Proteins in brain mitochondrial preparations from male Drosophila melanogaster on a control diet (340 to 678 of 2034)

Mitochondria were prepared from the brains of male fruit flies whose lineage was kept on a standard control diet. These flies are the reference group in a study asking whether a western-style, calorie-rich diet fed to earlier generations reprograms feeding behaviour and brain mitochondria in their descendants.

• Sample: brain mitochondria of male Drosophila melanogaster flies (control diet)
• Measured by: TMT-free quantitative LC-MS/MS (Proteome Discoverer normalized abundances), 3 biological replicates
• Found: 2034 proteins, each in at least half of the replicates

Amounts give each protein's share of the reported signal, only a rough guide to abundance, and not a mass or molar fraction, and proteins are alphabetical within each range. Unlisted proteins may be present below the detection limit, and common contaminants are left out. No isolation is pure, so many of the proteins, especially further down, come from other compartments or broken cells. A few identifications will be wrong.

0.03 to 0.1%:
Acetyl-CoA acetyltransferase 1, isoform A (Acat1) [Q9W3N9]; Acyl-CoA binding protein 1, isoform A (Acbp1) [Q9VLS4]; Acyl-CoA-binding protein homolog (Acbp2) [P42281]; Acyl-CoA synthetase long-chain, isoform J (Acsl) [A0A0B4KFE4]; Adenosylhomocysteinase (Ahcy) [Q27580]; Adenosylhomocysteinase-like 1 (AhcyL1) [Q9VZX9]; Alanine--tRNA ligase, cytoplasmic (AlaRS) [Q9VLM8]; Endophilin-A (Amph) [A0A0B4KEW6]; Uncharacterized protein, isoform A (anon-WO0172774.89) [Q9VTY2]; BcDNA.GH10614 (Ar3) [Q9Y112]; Antioxidant 1 copper chaperone, isoform B (Atox1) [M9PD88]; RNA helicase (BcDNA:HL07910) [Q8MZI3]; Uncharacterized protein, isoform O (BcDNA:RH27395) [A0A0B4K897]; Ubiquitin-conjugating enzyme E2 N (ben) [P35128]; Tubulin beta chain (betaTub97EF) [Q8MST5]; ATPase family AAA domain-containing protein 3A homolog (bor) [Q9VEX6]; Bicoid stability factor (bsf) [Q9VJ86]; Cadherin-N, isoform L (CadN) [Q4ABE7]; Calcium-dependent secretion activator (Cadps) [Q9NHE5].
Carbonic anhydrase (CAH1) [Q9V396]; Calmodulin (Cam) [P62152]; Serine/threonine-protein phosphatase 2B catalytic subunit 3 (CanA-14F) [Q9VXF1]; CathD, isoform A (cathD) [Q7K485]; T-complex protein 1 subunit alpha (CCT1) [P12613]; T-complex protein 1 subunit delta (CCT4) [Q9VK69]; Uncharacterized protein, isoform G (CG13498); Very long-chain specific acyl-CoA dehydrogenase, mitochondrial (cg7461) [A1ZBJ2]; NECAP-like protein CG9132 (CG9132) [Q9VXB0]; Calnexin 99A, isoform A (Cnx99A) [Q9VAL7]; Cytosolic Prostaglandin E synthase (cPges) [Q9VH95]; Adapter molecule Crk (Crk) [Q9XYM0]; Cut up, isoform F (ctp) [A0A4D6K1L3]; Cathepsin L1 (CtsL1) [Q95029]; Cyclope, isoform A (cype) [Q9VMS1]; Chromosomal protein D1 (D1) [P22058]; Dynactin subunit 2 (DCTN2-p50) [Q7K2D2]; Dynein heavy chain 64C, isoform I (Dhc64C) [M9PBQ3]; Dehydrogenase/reductase 4 (Dhrs4) [Q9VRJ4].
GH25853p (Dmel\CG10132) [Q9VIU8]; GH11843p (Dmel\CG13928) [Q9W0C3]; GEO11412p1 (Dmel\CG15201) [Q9VZ24]; Uncharacterized protein, isoform B (Dmel\CG15894) [A8JUZ7]; LD44914p (Dmel\CG1635) [Q95TK5]; Uncharacterized protein, isoform A (Dmel\CG17127) [Q9VKQ2]; Mitochondrial 2-oxoglutarate/malate carrier protein (Dmel\CG1907) [Q9VAJ9]; Uncharacterized protein, isoform A (Dmel\CG32544) [Q8IQX3]; GH25425p (Dmel\CG6180) [Q9VK60]; Delta-1-pyrroline-5-carboxylate synthase (Dmel\CG7470) [Q9VNW6]; Inositol-1-monophosphatase (Dmel\CG9391) [Q7KTW5]; Dodeca-satellite-binding protein 1, isoform A (Dp1) [Q7KN75]; Dipeptidyl peptidase 3 (DppIII) [Q9VHR8]; DnaJ-like-2, isoform A (Droj2) [Q9VFV9]; Eukaryotic translation initiation factor 2 subunit 1 (eIF2alpha) [P41374]; Eukaryotic translation initiation factor 2 subunit 3 (eIF2gamma) [Q24208]; Protein elav (elav) [P16914]; Protein eyes shut (eys) [A0A1F4]; Fasciclin 1, isoform C (Fas1) [Q8INA9].
Ferritin heavy chain (Fer1HCH) [Q7KRU8]; FK506-binding protein 59 (Fkbp59) [Q9VL78]; RE45833p (Fundc1) [Q9VL16]; G protein alpha s subunit (Galphas) [P20354]; Glutamate carrier 1, isoform A (GC1) [Q9VGF7]; Glutaminase (GLS) [A1Z944]; Glutactin (Glt) [P33438]; Glutaredoxin-2, mitochondrial (Grx1) [Q9VVT6]; Glutathione S transferase E12, isoform A (GstE12) [Q9XYZ9]; Glutathione S-transferase S1 (GstS1) [P41043]; Phosphotransferase (Hex-A) [Q9W330]; Histidine triad nucleotide binding protein 1, isoform A (HINT1) [Q8STA5]; Homer, isoform E (homer) [Q0E8S7]; Heterogeneous nuclear ribonucleoprotein 27C (Hrb27C) [P48809]; Heterogeneous nuclear ribonucleoprotein A1 (Hrb98DE) [P07909]; Hydroxysteroid dehydrogenase-like protein 2 (Hsdl2) [Q9VB10]; Heat shock protein 26 (Hsp26) [P02517]; Jet fuel, isoform A (jef) [A1Z9U2]; Laminin subunit gamma-1 (LanB2) [P15215].
Levy, isoform A (levy) [Q9W1N3]; isoform E (Liprin-alpha) [M9PCD4]; LD30155p (lost) [Q9VN21]; Enoyl-[acyl-carrier-protein] reductase, mitochondrial (Mecr) [Q9V6U9]; Mind-meld, isoform J (mmd) [X2JE21]; Nascent polypeptide-associated complex subunit alpha (Nacalpha) [Q94518]; Neural conserved at 73EF, isoform I (Nc73EF) [A8JNU6]; NADH dehydrogenase [ubiquinone] iron-sulfur protein 6, mitochondrial (ND-13A) [Q9VMU0]; NADH dehydrogenase [ubiquinone] iron-sulfur protein 4, mitochondrial (ND-18) [Q9VWI0]; NADH dehydrogenase [ubiquinone] 1 alpha subcomplex subunit 8 (ND-19) [Q9W125]; NADH dehydrogenase (ubiquinone) 23 kDa subunit (ND-23) [Q9VF27]; NADH dehydrogenase (Ubiquinone) 24 kDa subunit, isoform A (ND-24) [Q9VX36]; NADH dehydrogenase (Ubiquinone) 39 kDa subunit, isoform A (ND-39) [Q9VPE2]; NADH dehydrogenase [ubiquinone] 1 alpha subcomplex subunit 10, mitochondrial (ND-42) [P91929]; Complex I-49kD (ND-49) [Q9V4E0]; NADH dehydrogenase [ubiquinone] 1 beta subcomplex subunit 8, mitochondrial (ND-ASHI) [Q9W3X7]; Complex I-B14 (ND-B14) [Q7JZK1]; Complex I-B14.5a (ND-B14.5A) [O97418]; NADH dehydrogenase [ubiquinone] 1 beta subcomplex subunit 9 (ND-B22) [Q9VJZ4].
isoform A (Neb-cGP) [Q9W2U8]; Opsin Rh1 (ninaE) [P06002]; Protein no-on-transient A (nonA) [Q04047]; GEO09167p1 (Nph) [Q9VAC4]; Neurexin 1, isoform F (Nrx-1) [A0A0B4KGL0]; GEO07291p1 (Obp99c) [Q9VAI9]; Bifunctional phosphoribosylaminoimidazole carboxylase/phosphoribosylaminoimidazole succinocarboxamide synthetase (Paics) [Q9I7S8]; AT21416p (Past1) [Q8T8W3]; Phosphoglucomutase 1 (Pgm1) [Q9VUY9]; Phosphoglucomutase 2a (Pgm2a) [A1Z7P1]; Protein kinase C (Pkc98E) [P13678]; 1-phosphatidylinositol 4,5-bisphosphate phosphodiesterase classes I and II (Plc21C) [P25455]; Tyrosine 3-monooxygenase (ple) [P18459]; Plexin A, isoform A (PlexA) [Q9V491]; Uncharacterized protein, isoform C (Pripl4) [Q9VYM7]; Proteasome subunit alpha type-6 (Prosalpha1) [Q9XZJ4]; Proteasome subunit alpha type-4 (Prosalpha3) [P18053]; Proteasome subunit alpha type-5 (Prosalpha5) [Q95083]; Proteasome subunit alpha type-1 (Prosalpha6) [P12881].
Proteasome subunit beta (Prosbeta2) [Q9VUJ1]; Proteasome subunit beta (Prosbeta5) [Q7K148]; Proteasome subunit beta type-1 (Prosbeta6) [P40304]; Thioredoxin domain-containing protein 5 homolog (prtp) [Q9VYV3]; P-element somatic inhibitor, isoform C (Psi) [A1ZAK8]; LD15904p (pzg) [Q9VP57]; Rab11 (Rab11) [O18335]; Ras-related protein Rac1 (Rac1) [P40792]; GTP-binding nuclear protein Ran (Ran) [Q9VZ23]; Ras-like protein 1 (Ras85D) [P08646]; RNA-binding protein 9, isoform J (Rbp9) [M9PBZ2]; Rho GTPase-activating protein 100F (RhoGAP100F) [Q9V9S7]; ATP-dependent RNA helicase p62 (Rm62) [P19109]; Large ribosomal subunit protein uL1 (RpL10Ab) [Q9VTP4]; Large ribosomal subunit protein uL5 (RpL11) [P46222]; Large ribosomal subunit protein eL13 (RpL13) [P41126]; Large ribosomal subunit protein eL14 (RpL14) [P55841]; Large ribosomal subunit protein eL15 (RpL15) [O17445]; Large ribosomal subunit protein eL18 (RpL18) [Q9VS34].
Large ribosomal subunit protein eL20 (RpL18A) [P41093]; Large ribosomal subunit protein eL19 (RpL19) [P36241]; 60S ribosomal protein L21 (RpL21) [Q9V9M7]; Large ribosomal subunit protein eL22 (RpL22) [P50887]; Large ribosomal subunit protein uL14 (RpL23) [P48159]; 60S ribosomal protein L27 (RpL27) [Q9VBN5]; Large ribosomal subunit protein eL31 (RpL31) [Q9V597]; Large ribosomal subunit protein eL8 (RpL7A) [P46223]; Large ribosomal subunit protein uL2 (RpL8) [Q9V3G1]; Large ribosomal subunit protein uL6 (RpL9) [P50882]; 26S proteasome non-ATPase regulatory subunit 2 (Rpn1) [Q9VW54]; 26S proteasome non-ATPase regulatory subunit 1 (Rpn2) [A0A0B4KI10]; Regulatory particle non-ATPase 8, isoform B (Rpn8) [A0A0B4KFH4]; Small ribosomal subunit protein uS10 (RpS20) [P55828]; Small ribosomal subunit protein uS12 (RpS23) [Q8T3U2]; Small ribosomal subunit protein eS28 (RpS28b) [Q9W334]; Small ribosomal subunit protein uS14 (RpS29) [Q9VH69]; Small ribosomal subunit protein eS6 (RpS6) [P29327]; Small ribosomal subunit protein uS4 (RpS9) [P55935].
26S proteasome regulatory subunit 7 (Rpt1) [Q7KMQ0]; 26S proteasome regulatory subunit 4 (Rpt2) [P48601]; 26S proteasome regulatory complex subunit p50 (Rpt5) [Q9V3V6]; 26S proteasome regulatory subunit 8 (Rpt6) [O18413]; FI21236p1 (rump) [Q9VHC7]; Calcium-binding protein (Scp2) [O16158]; Succinate--CoA ligase (ScsbetaG) [Q9V470]; LD40489p (SF2) [Q9V3W7]; LD24721p (Sgt) [Q9VJD4]; Sidestep VIII, isoform B (side-VIII) [A8DYJ6]; Smooth, isoform T (sm) [A0A0B4K7I2]; Synaptosomal-associated protein 25 (Snap25) [P36975]; Extracellular superoxide dismutase [Cu-Zn] (Sod3) [Q7JR71]; Arylalkylamine N-acetyltransferase 1 (speck) [Q94521]; Inactive selenide, water dikinase-like protein (Sps1) [O18373]; RNA-binding protein squid (sqd) [Q08473]; Protein stoned-A (stnA) [Q24211]; isoform D (Syn) [E2QCY9]; Beta-alanyl-dopamine/carcinine hydrolase (t) [Q9W369].
Mitochondrial transcription factor A, isoform B (TFAM) [Q86BR8]; Threonyl-tRNA synthetase (ThrRS) [Q9VKB0]; Troponin C-akin-1 protein (Tina-1) [Q9W0Y1]; Thioredoxin-2 (Trx2) [Q9V429]; GEO06356p1 (Uev1A) [Q9VRL1]; Ubiquitin carboxyl-terminal hydrolase (Usp5) [Q9VZU7]; Protein unzipped (uzip) [P10379]; LD30122p (Vap33) [Q9W4N8]; V-type proton ATPase subunit G (Vha13) [Q9XZH6].

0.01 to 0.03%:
Acetyl-CoA carboxylase (ACC) [A1Z784]; Actin-42A (Act42A) [P02572]; Adenosine deaminase (Adgf-D) [Q9VFS1]; AFG3 like matrix AAA peptidase subunit 2, isoform A (Afg3l2) [Q8T4G5]; Adenylate kinase 2 (Ak2) [Q9U915]; A-kinase anchor protein 200 (Akap200) [Q9VLL3]; Aldehyde dehydrogenase 7 family member A1 (Aldh7A1) [Q8SXQ1]; ALG-2 interacting protein X (ALiX) [Q9VB05]; isoform B (Ank) [Q0KIE7]; Short-chain specific acyl-CoA dehydrogenase, mitochondrial (Arc42) [Q9VDT1]; ADP-ribosylation factor 1 (Arf1) [P61209]; Endoribonuclease Arlr (Arlr) [Q9VZ49]; Actin-related protein 1 (Arp1) [P45889].
Actin-related protein 3 (Arp3) [P32392]; Aspartyl-tRNA synthetase, mitochondrial, isoform D (AspRS-m) [M9PDL2]; RE58036p (BcDNA:RH51268) [Q9VW17]; Boule, isoform F (bol) [M9PF25]; Stress-activated protein kinase JNK (bsk) [P92208]; Bent, isoform F (bt) [D1YSG0]; Protein disulfide-isomerase A6 homolog (CaBP1) [Q9V438]; Calcium/calmodulin-dependent protein kinase (CaMKII) [D1YSG8]; Cullin-associated NEDD8-dissociated protein 1 (Cand1) [Q9VKY2]; Chaperonin containing TCP1 subunit 5, isoform A (CCT5) [Q7KKI0]; MIP06012p (CG10135); Mitochondrial import inner membrane translocase subunit TIM44 (CG117799); GH19985p (CG18429).
Presequence protease, mitochondrial (CG3107) [Q9V9E3]; TBC1 domain family member 30 (CG3996) [A0A0B4JCW7]; Coiled-coil-helix-coiled-coil-helix domain containing 3 (Chchd3) [Q9VA18]; Cheerio, isoform O (cher) [A0A0B4KHN1]; Connector of kinase to AP-1, isoform E (Cka) [D3DML3]; Thioredoxin domain-containing protein 17 (cl) [Q9VMQ9]; NADPH--cytochrome P450 reductase (Cpr) [Q27597]; Cuticular protein 49Ae (Cpr49Ae) [Q95RB2]; Cathepsin F (CtsF) [Q9VN93]; isoform B (Dek) [Q8T0D3]; Dihydropteridine reductase (Dhpr) [Q9VSU6]; GEO07753p1 (Dmel\CG11151) [Q9VY92]; Sulfurtransferase (Dmel\CG12279) [Q9VG33].
Diacylglycerol kinase (Dmel\CG31140) [A0A0B4KHZ4]; LD12305p (Dmel\CG4115) [Q9VGA3]; Uncharacterized protein (Dmel\CG42361) [Q9W136]; Uncharacterized protein (Dmel\CG44195) [M9PEG1]; Uncharacterized protein, isoform B (Dmel\CG4467) [Q0KI25]; Enoyl-CoA delta isomerase 1, mitochondrial (Dmel\CG4598) [Q9VL68]; LD36772p (Dmel\CG4612) [Q9W158]; NADH-cytochrome b5 reductase (Dmel\CG5946) [X2JGK6]; Uncharacterized protein, isoform A (Dmel\CG7646) [Q9VW66]; GEO08076p1 (Dmel\CG7781) [Q9VLP2]; SD19268p (Dmel\CG8778) [A1Z934]; Acetyl-CoA acetyltransferase 2 (Dmel\CG9149) [Q9W0H6]; GH05942p (DmTOM1) [Q9VSZ1].
DNAation factor-related protein 2, isoform B (Drep2) [A8DY77]; Eukaryotic translation initiation factor 5A (eEF5) [Q9GU68]; EG:BACR7A4.14 protein (EG:BACR7A4.14) [Q9U1L2]; Eukaryotic translation initiation factor 3 subunit A (eIF3a) [Q9VN25]; Eukaryotic translation initiation factor 3 subunit I (eIF3i) [O02195]; Eukaryotic translation initiation factor 4H1, isoform C (eIF4H1) [Q7KUX7]; Elongin-C (EloC) [Q7JWD6]; Electron transfer flavoprotein-ubiquinone oxidoreductase (Etf-QO) [Q7JWF1]; Alcohol dehydrogenase class-3 (Fdh) [P46415]; isoform G (Fmr1) [A0A0B4K618]; Uncharacterized protein (FOHSDR) [Q9VU92]; UDP-glucose 4-epimerase (Gale) [Q9W0P5]; G protein alpha q subunit (Galphaq) [P23625].
G protein beta subunit 5 (Gbeta5) [Q9W3J1]; 2-amino-3-ketobutyrate coenzyme A ligase, mitochondrial (Gcat) [Q9VTN9]; Glutamate dehydrogenase, mitochondrial (Gdh) [P54385]; AT27789p (glo) [Q9VGH5]; Inactive glutathione S-transferase D3 (GstD3) [Q9VG97]; Glutathione S transferase O2, isoform B (GstO2) [Q9VSL4]; Hsc70-interacting protein 1 (HIP) [C4NYP8]; Histone H1 (His1) [P02255]; Histone H2A.v (His2Av) [P08985]; High mobility group protein D (HmgD) [Q05783]; Adipocyte plasma membrane-associated protein Hemomucin (Hmu) [Q9VB46]; NHP2-like protein 1 homolog (hoip) [Q9U3Z7]; Hepatocyte growth factor-regulated tyrosine kinase substrate (Hrs) [Q960X8].
Heat shock protein 67B3 (Hsp67Bc) [P22979]; Imaginal disk growth factor 6 (Idgf6) [Q23997]; Protein kinase C, eye isozyme (inaC) [P13677]; Citrate hydro-lyase (Irp-1B) [Q9VGZ3]; Microtubule-associated protein Jupiter (Jupiter) [Q9I7K0]; Kainate-type ionotropic glutamate receptor subunit 1D (KaiR1D) [Q9VDH5]; Kazachoc, isoform G (kcc) [A0A0B4LGD3]; Kinesin light chain (Klc) [P46824]; Laminin subunit alpha (LanA) [Q00174]; L-lactate dehydrogenase (Ldh) [Q95028]; Multidrug resistance protein homolog 65 (Mdr65) [Q00748]; ATP-dependent RNA helicase me31b (me31B) [P23128]; Malic enzyme (Men-b) [Q9VB69].
Menage a trois, isoform A (metro) [A1Z8G0]; Muscle LIM protein 1 (Mlp60A) [P53777]; Dromyosuppressin (Ms) [P61849]; Serine/threonine-protein phosphatase PP2A (mts) [P23696]; Probable NADH dehydrogenase [ubiquinone] iron-sulfur protein 7, mitochondrial (ND-20) [Q9VXK7]; Glyoxylate reductase 1 homolog (Ndf) [M9MRG2]; Cysteine desulfurase, mitochondrial (Nfs1) [Q9VKD3]; Bifunctional methylenetetrahydrofolate dehydrogenase/cyclohydrolase, mitochondrial (Nmdmc) [Q04448]; NTF2-related export protein (Ntf-2) [Q9VRD6]; Dolichyl-diphosphooligosaccharide--protein glycosyltransferase 48 kDa subunit (Ost48) [Q24319]; Phosphatidylinositol 5-phosphate 4-kinase, isoform A (PIP4K) [Q8SXX1]; Protein kinase, cAMP-dependent, regulatory subunit type 1, isoform V (Pka-R1) [M9MS76]; Protein kinase C, brain isozyme (Pkc53E) [P05130].
Amidophosphoribosyltransferase (Prat2) [Q967S0]; Prominin, isoform D (prom) [B7YZQ3]; Proteasome subunit alpha type-7-1 (Prosalpha4) [P22769]; PRP19/PSO4 homolog (Prp19) [Q7KLW9]; Thioredoxin-dependent peroxide reductase, mitochondrial (Prx3) [Q9VEJ0]; C-1-tetrahydrofolate synthase, cytoplasmic (pug) [O96553]; 5' nucleotidase B, isoform G (Q9VWV5); FI01544p (Rab1) [O18332]; Ras-related protein Rab-2 (Rab2) [O18333]; Ras-related protein Rab5 (Rab5) [Q9V3I2]; Inosine-5'-monophosphate dehydrogenase (ras) [A0A4D6K3W6]; Regulator of chromosome condensation (Rcc1) [P25171]; LD24793p (Ref1) [Q9V3E7].
Regucalcin, isoform D (regucalcin) [Q76NR6]; AT27578p (rin) [Q9VFT4]; Mitogen-activated protein kinase ERK-A (rl) [P40417]; Reduction of Rh1, isoform A (roh) [Q0E8X7]; Large ribosomal subunit protein eL32 (RpL32) [P04359]; Large ribosomal subunit protein uL30 (RpL7) [P32100]; 26S proteasome non-ATPase regulatory subunit 14 (Rpn11) [Q9V3H2]; GH11341p (Rpn5) [Q9V3Z4]; Small ribosomal subunit protein eS10B (RpS10b) [Q9VWG3]; 40S ribosomal protein S15 (RpS15) [Q7JZW2]; Small ribosomal subunit protein uS8A (RpS15Aa) [P48149]; Small ribosomal subunit protein eS26 (RpS26) [P13008]; 40S ribosomal protein S27 (RpS27) [Q9VBU9].
Small ribosomal subunit protein uS7A (RpS5a) [Q24186]; Septin 4, isoform A (Sep4) [Q0KHR7]; Seryl-tRNA synthetase (SerRS) [Q9VQL1]; isoform E (Sh3beta) [M9MRQ6]; Short stop, isoform H (shot) [A1Z9J3]; Charged multivesicular body protein 4 (shrb) [Q8T0Q4]; Sorbitol dehydrogenase (Sord1) [O97479]; Stress-induced-phosphoprotein 1 (Stip1) [Q9VPN5]; LD46328p (Synd) [Q9VDI1]; Tropomodulin, isoform N (tmod) [A0A0B4K6N4]; Mitochondrial import receptor subunit TOM40 homolog 1 (Tom40) [Q9U4L6]; isoform C (Tomosyn) [Q9VYK6]; BcDNA.GH08860 (Tps1) [Q9Y119].
Tenzing norgay, isoform B (tzn) [Q9I7P8]; SUMO-activating enzyme subunit (Uba2) [Q7KUA4]; Ubiquitin carboxyl-terminal hydrolase (Uch) [P35122]; Ubiquitin carboxyl-terminal hydrolase (Uch-L5) [Q9XZ61]; Kinesin-like protein unc-104 (unc-104) [A1ZAJ2]; GEO11443p1 (UQCR-6.4) [Q500Y7]; Vesicular acetylcholine transporter (VAChT) [O17444]; V-type proton ATPase subunit F 1 (Vha14-1) [Q24583]; V-type proton ATPase catalytic subunit A isoform 2 (Vha68-2) [Q27331]; V-type proton ATPase subunit d 1 (VhaAC39-1) [Q9W4P5]; LD07162p (vig) [Q9V426]; Vinculin (Vinc) [O46037]; Electron transfer flavoprotein subunit alpha (wal) [Q7KN94].
Widerborst, isoform H (wdb) [A0A6F7R657]; LD37574p (yps) [Q95RE4]; HL08110p (Zasp66) [Q9VSN2].